Protein composition of human U2-OS osteosarcoma cells after cisplatin treatment [1-382 of 4202]

Human U2-OS osteosarcoma cells, either with reduced expression of TRO (trophinin, a membrane protein involved in cell adhesion) or carrying a vector control, were treated with cisplatin and lysed whole for proteomics. Cisplatin is a platinum drug that crosslinks DNA and is a standard chemotherapy for osteosarcoma. This page pools both groups to describe what the cisplatin-treated cells contain overall.

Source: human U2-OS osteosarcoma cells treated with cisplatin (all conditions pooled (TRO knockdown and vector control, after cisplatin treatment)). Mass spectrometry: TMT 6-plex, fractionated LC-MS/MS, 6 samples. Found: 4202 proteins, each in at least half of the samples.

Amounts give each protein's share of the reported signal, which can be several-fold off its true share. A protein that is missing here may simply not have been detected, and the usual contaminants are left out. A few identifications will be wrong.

symbol	name	amount (%)
PLEC	Plectin	1.3
VIM	Vimentin	1
AHNAK	Neuroblast differentiation-associated protein AHNAK	0.87
ANXA2	Annexin A2	0.68
ACTB	Actin, cytoplasmic 1	0.57
KRT8	Keratin, type II cytoskeletal 8	0.52
HSPA5	Endoplasmic reticulum chaperone BiP	0.46
HSPD1	60 kDa heat shock protein, mitochondrial	0.45
H4C1	Histone H4	0.43
H1-2	Histone H1.2	0.43
PRKDC	DNA-dependent protein kinase catalytic subunit	0.4
SPTAN1	Spectrin alpha chain, non-erythrocytic 1	0.39
FLNA	Filamin-A	0.36
MYH9	Myosin-9	0.33
H2BC21	Histone H2B type 2-E	0.33
HSP90B1	Endoplasmin	0.3
H3-3A	Histone H3.3	0.29
SPTBN1	Spectrin beta chain, non-erythrocytic 1	0.29
HNRNPA2B1	Heterogeneous nuclear ribonucleoproteins A2/B1	0.28
NCL	Nucleolin	0.26
LMNA	Prelamin-A/C	0.25
ACTN4	Alpha-actinin-4	0.25
PDIA3	Protein disulfide-isomerase A3	0.24
TOP2A	DNA topoisomerase 2-alpha	0.24
MKI67	Proliferation marker protein Ki-67	0.23
HSPA8	Heat shock cognate 71 kDa protein	0.23
KRT18	Keratin, type I cytoskeletal 18	0.23
KTN1	Kinectin	0.23
EEF1A1	Elongation factor 1-alpha 1	0.22
HSPE1	10 kDa heat shock protein, mitochondrial	0.22
LRPPRC	Leucine-rich PPR motif-containing protein, mitochondrial	0.22
GAPDH	Glyceraldehyde-3-phosphate dehydrogenase	0.22
ATP5F1A	ATP synthase F(1) complex subunit alpha, mitochondrial	0.22
P4HB	Protein disulfide-isomerase	0.22
LMNB1	Lamin-B1	0.22
PKM	Pyruvate kinase PKM	0.21
TLN1	Talin-1	0.2
HNRNPM	Heterogeneous nuclear ribonucleoprotein M	0.2
SNRNP200	U5 small nuclear ribonucleoprotein 200 kDa helicase	0.19
RPS27A	Ubiquitin-ribosomal protein eS31 fusion protein	0.19
HSP90AB1	Heat shock protein HSP 90-beta	0.19
HNRNPA1	Heterogeneous nuclear ribonucleoprotein A1	0.18
TPR	Nucleoprotein TPR	0.18
HADHA	Trifunctional enzyme subunit alpha, mitochondrial	0.18
H2AX	Histone H2AX	0.18
CLTC	Clathrin heavy chain 1	0.18
AHNAK2	Protein AHNAK2	0.18
NUMA1	Nuclear mitotic apparatus protein 1	0.17
CALR	Calreticulin	0.17
HNRNPU	Heterogeneous nuclear ribonucleoprotein U	0.17
TUBA1C	Tubulin alpha-1C chain	0.17
MDH2	Malate dehydrogenase, mitochondrial	0.17
VCP	Transitional endoplasmic reticulum ATPase	0.17
PRPF8	Pre-mRNA-processing-splicing factor 8	0.17
NPM1	Nucleophosmin	0.17
XRCC6	X-ray repair cross-complementing protein 6	0.17
TUBB	Tubulin beta chain	0.16
MSN	Moesin	0.16
LGALS1	Galectin-1	0.16
RBMX	RNA-binding motif protein, X chromosome	0.16
PARP1	Poly [ADP-ribose] polymerase 1	0.16
SLC25A5	ADP/ATP translocase 2	0.16
ATP2A2	Sarcoplasmic/endoplasmic reticulum calcium ATPase 2	0.16
HSPA9	Stress-70 protein, mitochondrial	0.16
DDX5	Probable ATP-dependent RNA helicase DDX5	0.16
LMNB2	Lamin-B2	0.16
HNRNPK	Heterogeneous nuclear ribonucleoprotein K	0.16
IQGAP1	Ras GTPase-activating-like protein IQGAP1	0.16
SFPQ	Splicing factor, proline- and glutamine-rich	0.15
FLNB	Filamin-B	0.15
DHX9	ATP-dependent RNA helicase A	0.15
GOT2	Aspartate aminotransferase, mitochondrial	0.15
LRP1	Prolow-density lipoprotein receptor-related protein 1	0.14
PPIB	Peptidyl-prolyl cis-trans isomerase B	0.14
RPN1	Dolichyl-diphosphooligosaccharide--protein glycosyltransferase subunit 1	0.14
CANX	Calnexin	0.14
RANBP2	E3 SUMO-protein ligase RanBP2	0.14
ITGB1	Integrin beta-1	0.14
NNT	NAD(P) transhydrogenase, mitochondrial	0.14
DDB1	DNA damage-binding protein 1	0.14
SMARCA5	SWI/SNF-related matrix-associated actin-dependent regulator of chromatin subfamily A member 5	0.14
FASN	Fatty acid synthase	0.14
EEF2	Elongation factor 2	0.13
SMC1A	Structural maintenance of chromosomes protein 1A	0.13
SND1	Staphylococcal nuclease domain-containing protein 1	0.13
ATP5F1B	ATP synthase F(1) complex subunit beta, mitochondrial	0.13
H1-4	Histone H1.4	0.13
HYOU1	Hypoxia up-regulated protein 1	0.13
NONO	Non-POU domain-containing octamer-binding protein	0.13
PSAP	Prosaposin	0.13
HNRNPDL	Heterogeneous nuclear ribonucleoprotein D-like	0.12
ATP1A1	Sodium/potassium-transporting ATPase subunit alpha-1	0.12
PABPC1	Polyadenylate-binding protein 1	0.12
PHB1	Prohibitin 1	0.12
DYNC1H1	Cytoplasmic dynein 1 heavy chain 1	0.12
ANXA6	Annexin A6	0.12
IMMT	MICOS complex subunit MIC60	0.12
HNRNPC	Heterogeneous nuclear ribonucleoproteins C1/C2	0.12
DDX21	Nucleolar RNA helicase 2	0.12
MATR3	Matrin-3	0.12
ACTN1	Alpha-actinin-1	0.12
NUP93	Nuclear pore complex protein Nup93	0.12
UGGT1	UDP-glucose:glycoprotein glucosyltransferase 1	0.11
SYNCRIP	Heterogeneous nuclear ribonucleoprotein Q	0.11
GOLGB1	Golgin subfamily B member 1	0.11
VDAC1	Non-selective voltage-gated ion channel VDAC1	0.11
HADHB	Trifunctional enzyme subunit beta, mitochondrial	0.11
HNRNPL	Heterogeneous nuclear ribonucleoprotein L	0.11
SMC3	Structural maintenance of chromosomes protein 3	0.11
SERPINH1	Serpin H1	0.11
CKAP4	Cytoskeleton-associated protein 4	0.11
FN1	Fibronectin	0.11
CFL1	Cofilin-1	0.11
CKAP5	Cytoskeleton-associated protein 5	0.11
BAZ1B	Tyrosine-protein kinase BAZ1B	0.11
TFRC	Transferrin receptor protein 1	0.11
CHD4	Chromodomain-helicase-DNA-binding protein 4	0.11
EFTUD2	116 kDa U5 small nuclear ribonucleoprotein component	0.11
MYO1C	Unconventional myosin-Ic	0.11
TUFM	Elongation factor Tu, mitochondrial	0.11
PDCD11	Protein RRP5 homolog	0.11
SYNE2	Nesprin-2	0.11
MYOF	Myoferlin	0.11
IGF2R	Cation-independent mannose-6-phosphate receptor	0.1
RPS3	Small ribosomal subunit protein uS3	0.1
SUPT16H	FACT complex subunit SPT16	0.1
VCL	Vinculin	0.1
TPM1	Tropomyosin alpha-1 chain	0.1
RAB1A	Ras-related protein Rab-1A	0.1
ENO1	Alpha-enolase	0.1
VDAC2	Non-selective voltage-gated ion channel VDAC2	0.1
PHB2	Prohibitin-2	0.1
H2BC18	Histone H2B type 2-F	0.1
NAT10	RNA cytidine acetyltransferase	0.1
YWHAE	14-3-3 protein epsilon	0.1
SMC2	Structural maintenance of chromosomes protein 2	0.1
CCT5	T-complex protein 1 subunit epsilon	0.1
NSF	Vesicle-fusing ATPase	0.1
ADAR	Double-stranded RNA-specific adenosine deaminase	0.099
SRSF1	Serine/arginine-rich splicing factor 1	0.099
PPIA	Peptidyl-prolyl cis-trans isomerase A	0.098
RRBP1	Ribosome-binding protein 1	0.097
EZR	Ezrin	0.097
HNRNPD	Heterogeneous nuclear ribonucleoprotein D0	0.096
SLC25A13	Electrogenic aspartate/glutamate antiporter SLC25A13, mitochondrial	0.095
XRCC5	X-ray repair cross-complementing protein 5	0.094
MACF1	Microtubule-actin cross-linking factor 1, isoforms 1/2/3/4/5	0.094
NES	Nestin	0.094
HK1	Hexokinase-1	0.094
HSP90AA1	Heat shock protein HSP 90-alpha	0.093
HNRNPH1	Heterogeneous nuclear ribonucleoprotein H	0.092
MAP4	Microtubule-associated protein 4	0.091
GPD2	Glycerol-3-phosphate dehydrogenase, mitochondrial	0.091
EIF4A3	Eukaryotic initiation factor 4A-III	0.091
RPS19	Small ribosomal subunit protein eS19	0.09
RPL4	Large ribosomal subunit protein uL4	0.09
ERP29	Endoplasmic reticulum resident protein 29	0.089
CS	Citrate synthase, mitochondrial	0.089
TOP2B	DNA topoisomerase 2-beta	0.088
RPL7A	Large ribosomal subunit protein eL8	0.088
LDHA	L-lactate dehydrogenase A chain	0.088
GANAB	Neutral alpha-glucosidase AB	0.087
NDUFS1	NADH-ubiquinone oxidoreductase 75 kDa subunit, mitochondrial	0.087
DDX1	ATP-dependent RNA helicase DDX1	0.087
RACK1	Small ribosomal subunit protein RACK1	0.087
SLC25A3	Solute carrier family 25 member 3	0.087
ALDH7A1	Alpha-aminoadipic semialdehyde dehydrogenase	0.087
PSIP1	PC4 and SFRS1-interacting protein	0.086
RPL5	Large ribosomal subunit protein uL18	0.086
SON	Protein SON	0.086
TOMM70	Mitochondrial import receptor subunit TOM70	0.086
SMCHD1	Structural maintenance of chromosomes flexible hinge domain-containing protein 1	0.085
PDIA4	Protein disulfide-isomerase A4	0.085
ANXA1	Annexin A1	0.085
RPL23A	Large ribosomal subunit protein uL23	0.085
SF3B3	Splicing factor 3B subunit 3	0.085
RPL13A	Large ribosomal subunit protein uL13	0.085
MYBBP1A	Myb-binding protein 1A	0.085
RPL6	Large ribosomal subunit protein eL6	0.084
HSPA4	Heat shock 70 kDa protein 4	0.084
ESYT1	Extended synaptotagmin-1	0.084
CCT8	T-complex protein 1 subunit theta	0.084
RPS3A	Small ribosomal subunit protein eS1	0.084
OPA1	Dynamin-like GTPase OPA1, mitochondrial	0.083
RPL3	Large ribosomal subunit protein uL3	0.083
CSE1L	Exportin-2	0.083
ILF3	Interleukin enhancer-binding factor 3	0.083
HNRNPA3	Heterogeneous nuclear ribonucleoprotein A3	0.083
SLC3A2	Amino acid transporter heavy chain SLC3A2	0.082
AFG3L2	Mitochondrial inner membrane m-AAA protease component AFG3L2	0.082
NUP205	Nuclear pore complex protein Nup205	0.082
STIP1	Stress-induced-phosphoprotein 1	0.082
DDX18	ATP-dependent RNA helicase DDX18	0.081
SF3B1	Splicing factor 3B subunit 1	0.081
PRPF6	Pre-mRNA-processing factor 6	0.081
HSPB1	Heat shock protein beta-1	0.081
MOV10	Helicase MOV-10	0.081
AP2B1	AP-2 complex subunit beta	0.081
BCAP31	B-cell receptor-associated protein 31	0.08
MAP1B	Microtubule-associated protein 1B	0.08
PGK1	Phosphoglycerate kinase 1	0.08
SHMT2	Serine hydroxymethyltransferase, mitochondrial	0.079
PMPCB	Mitochondrial-processing peptidase subunit beta	0.078
PLOD1	Procollagen-lysine,2-oxoglutarate 5-dioxygenase 1	0.078
THRAP3	Thyroid hormone receptor-associated protein 3	0.078
DDX27	Probable ATP-dependent RNA helicase DDX27	0.078
GLG1	Golgi apparatus protein 1	0.078
PA2G4	Proliferation-associated protein 2G4	0.078
MYO1B	Unconventional myosin-Ib	0.078
TRAP1	Heat shock protein 75 kDa, mitochondrial	0.078
TXNDC5	Thioredoxin domain-containing protein 5	0.078
EPB41L2	Band 4.1-like protein 2	0.077
EIF3A	Eukaryotic translation initiation factor 3 subunit A	0.077
CPSF1	Cleavage and polyadenylation specificity factor subunit 1	0.077
HSPA1A	Heat shock 70 kDa protein 1A	0.077
UBTF	Nucleolar transcription factor 1	0.077
NOMO2	BOS complex subunit NOMO2	0.077
HEATR1	HEAT repeat-containing protein 1	0.077
COPA	Coatomer subunit alpha	0.077
AP2A1	AP-2 complex subunit alpha-1	0.076
POR	NADPH--cytochrome P450 reductase	0.076
RARS1	Arginine--tRNA ligase, cytoplasmic	0.076
RSL1D1	Ribosomal L1 domain-containing protein 1	0.076
PBRM1	Protein polybromo-1	0.076
TJP1	Tight junction protein 1	0.075
ALDH18A1	Delta-1-pyrroline-5-carboxylate synthase	0.075
ACO2	Aconitate hydratase, mitochondrial	0.075
HDLBP	Vigilin	0.074
ITGAV	Integrin alpha-V	0.074
SF3A1	Splicing factor 3A subunit 1	0.074
UBA1	Ubiquitin-like modifier-activating enzyme 1	0.074
GCN1	Stalled ribosome sensor GCN1	0.074
PFN1	Profilin-1	0.074
ALDOA	Fructose-bisphosphate aldolase A	0.073
HNRNPR	Heterogeneous nuclear ribonucleoprotein R	0.073
RPS4X	Small ribosomal subunit protein eS4, X isoform	0.073
RAB7A	Ras-related protein Rab-7a	0.073
RPS2	Small ribosomal subunit protein uS5	0.073
HNRNPUL1	Heterogeneous nuclear ribonucleoprotein U-like protein 1	0.072
PDHA1	Pyruvate dehydrogenase E1 component subunit alpha, somatic form, mitochondrial	0.072
MVP	Major vault protein	0.072
CCT6A	T-complex protein 1 subunit zeta	0.072
MCM3	DNA replication licensing factor MCM3	0.072
CTNNA1	Catenin alpha-1	0.072
KHSRP	Far upstream element-binding protein 2	0.071
SF3B2	Splicing factor 3B subunit 2	0.071
TIMM44	Mitochondrial import inner membrane translocase subunit TIM44	0.071
DHRS2	Dehydrogenase/reductase SDR family member 2, mitochondrial	0.071
EPRS1	Bifunctional glutamate/proline--tRNA ligase	0.07
LDHB	L-lactate dehydrogenase B chain	0.07
IMPDH2	Inosine-5'-monophosphate dehydrogenase 2	0.07
CAP1	Adenylyl cyclase-associated protein 1	0.069
HMGA1	High mobility group protein HMG-I/HMG-Y	0.069
UTRN	Utrophin	0.068
FH	Fumarate hydratase, mitochondrial	0.068
HNRNPH3	Heterogeneous nuclear ribonucleoprotein H3	0.068
NASP	Nuclear autoantigenic sperm protein	0.068
SMARCA4	SWI/SNF-related matrix-associated actin-dependent regulator of chromatin subfamily A member 4	0.068
RAB14	Ras-related protein Rab-14	0.068
RECQL	ATP-dependent DNA helicase Q1	0.068
CCT4	T-complex protein 1 subunit delta	0.068
RAB11B	Ras-related protein Rab-11B	0.067
DHX30	ATP-dependent RNA helicase DHX30	0.067
DKC1	H/ACA ribonucleoprotein complex subunit DKC1	0.067
RPL12	Large ribosomal subunit protein uL11	0.067
NUP98	Nuclear pore complex protein Nup98-Nup96	0.067
LONP1	Lon protease homolog, mitochondrial	0.067
HNRNPUL2	Heterogeneous nuclear ribonucleoprotein U-like protein 2	0.067
HSPH1	Heat shock protein 105 kDa	0.067
MMUT	Methylmalonyl-CoA mutase, mitochondrial	0.066
RPS9	Small ribosomal subunit protein uS4	0.066
KPNB1	Importin subunit beta-1	0.066
SLC25A24	Mitochondrial adenyl nucleotide antiporter SLC25A24	0.066
UTP20	Small subunit processome component 20 homolog	0.066
PRKCSH	Glucosidase 2 subunit beta	0.066
PLXNB2	Plexin-B2	0.066
MTREX	Exosome RNA helicase MTR4	0.066
TPI1	Triosephosphate isomerase	0.066
APMAP	Adipocyte plasma membrane-associated protein	0.066
DDX46	Probable ATP-dependent RNA helicase DDX46	0.066
TCP1	T-complex protein 1 subunit alpha	0.066
EEF1G	Elongation factor 1-gamma	0.065
EEF1B2	Elongation factor 1-beta	0.065
ECHS1	Enoyl-CoA hydratase, mitochondrial	0.065
DLD	Dihydrolipoyl dehydrogenase, mitochondrial	0.064
ATAD2	ATPase family AAA domain-containing protein 2	0.064
MCM6	DNA replication licensing factor MCM6	0.064
PDIA6	Protein disulfide-isomerase A6	0.064
GDI2	Rab GDP dissociation inhibitor beta	0.064
H1-0	Histone H1.0	0.064
TOP1	DNA topoisomerase 1	0.064
RPL24	Large ribosomal subunit protein eL24	0.063
ITPR3	Inositol 1,4,5-trisphosphate-gated calcium channel ITPR3	0.063
RPS16	Small ribosomal subunit protein uS9	0.063
RTCB	RNA-splicing ligase RtcB homolog	0.063
H3-7	Histone H3-7	0.063
NOP2	28S rRNA (cytosine(4447)-C(5))-methyltransferase	0.063
SMC4	Structural maintenance of chromosomes protein 4	0.063
NOLC1	Nucleolar and coiled-body phosphoprotein 1	0.063
SGPL1	Sphingosine-1-phosphate lyase 1	0.063
ECH1	Delta(3,5)-Delta(2,4)-dienoyl-CoA isomerase, mitochondrial	0.063
RPL7	Large ribosomal subunit protein uL30	0.063
DARS1	Aspartate--tRNA ligase, cytoplasmic	0.062
MTHFD1	C-1-tetrahydrofolate synthase, cytoplasmic	0.062
RCN1	Reticulocalbin-1	0.062
RALY	RNA-binding protein Raly	0.062
EMC1	ER membrane protein complex subunit 1	0.062
HP1BP3	Heterochromatin protein 1-binding protein 3	0.061
LETM1	Mitochondrial proton/calcium exchanger protein	0.061
SIN3A	Paired amphipathic helix protein Sin3a	0.061
DHX15	ATP-dependent RNA helicase DHX15	0.061
ALDH6A1	Methylmalonate-semialdehyde/malonate-semialdehyde dehydrogenase [acylating], mitochondrial	0.061
RPN2	Dolichyl-diphosphooligosaccharide--protein glycosyltransferase subunit 2	0.061
CCT2	T-complex protein 1 subunit beta	0.061
RPL13	Large ribosomal subunit protein eL13	0.061
FTSJ3	pre-rRNA 2'-O-ribose RNA methyltransferase FTSJ3	0.061
ACADVL	Very long-chain specific acyl-CoA dehydrogenase, mitochondrial	0.061
PDCD6IP	Programmed cell death 6-interacting protein	0.061
KHDRBS1	KH domain-containing, RNA-binding, signal transduction-associated protein 1	0.061
TRMT10C	tRNA methyltransferase 10 homolog C	0.06
MCM5	DNA replication licensing factor MCM5	0.06
SYMPK	Symplekin	0.06
IFI16	Gamma-interferon-inducible protein 16	0.06
SAFB	Scaffold attachment factor B1	0.06
LARP1	La-related protein 1	0.06
S100A11	Protein S100-A11	0.059
RAN	GTP-binding nuclear protein Ran	0.059
AGPS	Alkyldihydroxyacetonephosphate synthase, peroxisomal	0.059
FKBP4	Peptidyl-prolyl cis-trans isomerase FKBP4	0.059
MACROH2A1	Core histone macro-H2A.1	0.059
MMP14	Matrix metalloproteinase-14	0.059
GNL3	Guanine nucleotide-binding protein-like 3	0.059
PTGES2	Prostaglandin E synthase 2	0.058
COPB2	Coatomer subunit beta'	0.058
VARS1	Valine--tRNA ligase	0.058
IARS1	Isoleucine--tRNA ligase, cytoplasmic	0.058
VDAC3	Non-selective voltage-gated ion channel VDAC3	0.058
ACLY	ATP-citrate synthase	0.058
SSRP1	FACT complex subunit SSRP1	0.058
PMPCA	Mitochondrial-processing peptidase subunit alpha	0.058
PLOD3	Multifunctional procollagen lysine hydroxylase and glycosyltransferase LH3	0.058
NOP56	Nucleolar protein 56	0.057
RBM28	RNA-binding protein 28	0.057
GFM1	Elongation factor G, mitochondrial	0.057
SMARCA1	SWI/SNF-related matrix-associated actin-dependent regulator of chromatin subfamily A member 1	0.057
TAGLN2	Transgelin-2	0.057
NOL11	Nucleolar protein 11	0.057
AHCTF1	Protein ELYS	0.057
ANXA4	Annexin A4	0.057
SNRPA	U1 small nuclear ribonucleoprotein A	0.056
LRRC59	Leucine-rich repeat-containing protein 59	0.056
CTTN	Src substrate cortactin	0.056
ITGA6	Integrin alpha-6	0.056
COLGALT1	Procollagen galactosyltransferase 1	0.056
EXOSC10	Exosome complex component 10	0.056
ALDH1B1	Aldehyde dehydrogenase X, mitochondrial	0.056
MCM4	DNA replication licensing factor MCM4	0.056
SUCLG2	Succinate--CoA ligase [GDP-forming] subunit beta, mitochondrial	0.056
DNAJC13	DnaJ homolog subfamily C member 13	0.056
EIF2S3	Eukaryotic translation initiation factor 2 subunit 3	0.056
RPLP0	Large ribosomal subunit protein uL10	0.056
PNPT1	Polyribonucleotide nucleotidyltransferase 1, mitochondrial	0.056
HSD17B10	3-hydroxyacyl-CoA dehydrogenase type-2	0.056
ZFR	Zinc finger RNA-binding protein	0.055
GSN	Gelsolin	0.055
CCT3	T-complex protein 1 subunit gamma	0.055
PSMD2	26S proteasome non-ATPase regulatory subunit 2	0.055
SNRNP70	U1 small nuclear ribonucleoprotein 70 kDa	0.055
MAGED2	Melanoma-associated antigen D2	0.055
ZNF638	Zinc finger protein 638	0.055
MIA3	Transport and Golgi organization protein 1 homolog	0.055
MRPS22	Small ribosomal subunit protein mS22	0.055
RPS8	Small ribosomal subunit protein eS8	0.055
RPL23	Large ribosomal subunit protein uL14	0.055
CAD	Multifunctional protein CAD	0.054
SMARCC2	SWI/SNF complex subunit SMARCC2	0.054
UQCRC2	Cytochrome b-c1 complex subunit 2, mitochondrial	0.054
SCFD1	Sec1 family domain-containing protein 1	0.054
P4HA2	Prolyl 4-hydroxylase subunit alpha-2	0.054
HSD17B11	Estradiol 17-beta-dehydrogenase 11	0.054
PDS5B	Sister chromatid cohesion protein PDS5 homolog B	0.054
KIF4A	Chromosome-associated kinesin KIF4A	0.054

The most abundant proteins are cytoskeletal and structural: plectin, vimentin, AHNAK, annexin A2, actin and spectrins, together with ER and mitochondrial chaperones and core histones, as expected for a mesenchymal tumour cell line. DNA topoisomerase 2-alpha and Ki-67 rank high, in line with rapidly dividing cells. The ranking rests on reporter-ion intensities, which tend to favour very large proteins such as plectin and AHNAK that yield many peptides.